# Cationic metabolites in Syrian hamster cecal contents after a week at 4 °C versus 22 °C

Syrian hamsters were housed in the cold (4 °C) or at room temperature (22 °C) for 7 days, and their cecal contents were profiled by capillary electrophoresis time-of-flight mass spectrometry in positive ion mode. The study asked whether ambient temperature changes gut-microbiota metabolism, given that heat-exposed animals produced more bile acids and resisted respiratory virus infection better. Cold exposure raises energy expenditure and food intake, which can alter what reaches the cecum.

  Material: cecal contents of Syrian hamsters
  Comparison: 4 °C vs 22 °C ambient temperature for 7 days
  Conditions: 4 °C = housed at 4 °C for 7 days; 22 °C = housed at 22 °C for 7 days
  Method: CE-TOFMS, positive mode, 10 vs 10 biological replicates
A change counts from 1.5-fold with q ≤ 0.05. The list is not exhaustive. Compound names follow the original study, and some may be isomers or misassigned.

Of 90 compounds tested, 1 was higher and 1 lower in “4 °C” than in “22 °C”.

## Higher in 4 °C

| molecule | factor | replicates agreeing |
| --- | --- | --- |
| 2-Aminoadipic acid | 1.5-fold | 9/9 |

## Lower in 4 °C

| metabolite | factor | replicates agreeing |
| --- | --- | --- |
| N-Acetylhistidine | 2.2-fold | 10/10 |

Few cationic metabolites passed the test for a difference with cold housing, and the differences were modest (1.5- to 2.2-fold): 2-aminoadipic acid was higher and N-acetylhistidine lower in the cold.